== Zkscan16 (Zinc finger with KRAB and SCAN domains 16), Mus musculus ==

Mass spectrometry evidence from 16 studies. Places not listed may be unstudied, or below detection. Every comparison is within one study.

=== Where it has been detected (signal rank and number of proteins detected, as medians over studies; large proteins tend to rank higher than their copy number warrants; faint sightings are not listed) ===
kidney	no. 4100 of 11000 (1 study)
brain	no. 3600 of 7300 (4 studies, 2700 to 3900)
liver	no. 4400 of 11000 (1 study)
hippocampus	no. 3800 of 7700 (3 studies, 3100 to 4500)
hypothalamus	no. 4000 of 6700 (2 studies, 3900 to 4000)
cerebral cortex	no. 4800 of 7500 (2 studies, 4000 to 5600)
thalamus	no. 5700 of 8800 (1 study)
cortical neurons	no. 6000 of 8600 (1 study)

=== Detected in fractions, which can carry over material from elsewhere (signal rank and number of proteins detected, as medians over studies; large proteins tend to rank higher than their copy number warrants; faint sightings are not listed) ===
striatum, synaptosomes	no. 1700 of 7800 (1 study)

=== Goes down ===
brain of C57BL/6J mice | 4 weeks vs 1 week of age | 1.6-fold (n=9)

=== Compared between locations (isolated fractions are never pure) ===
Mus musculus | liver vs brain | 1.4-fold lower (n=2)

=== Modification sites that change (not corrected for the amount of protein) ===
S304 phosphorylation (A2ALW2): hippocampus of adult male C57BL/6N mice | pilocarpine-induced status epilepticus vs mock treatment, both 24 h after, diazepam given to both | 1.9-fold lower (n=4)